**SAUSA300_0575 UPF0741 protein SAUSA300_0575, Staphylococcus aureus**

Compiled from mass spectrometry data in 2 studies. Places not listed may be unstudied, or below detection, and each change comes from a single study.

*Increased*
• Staphylococcus aureus USA300 Lac (JE2) cells; 6 µM L15 (5 h) vs DMSO: 1.5-fold (n=4)

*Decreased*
• cells of Staphylococcus aureus USA300 LAC grown in TSB; 6 h vs 3 h of growth: 1.8-fold (n=4)
• cells of Staphylococcus aureus USA300 LAC grown in TSB; 16 h vs 3 h of growth: 1.8-fold (n=4)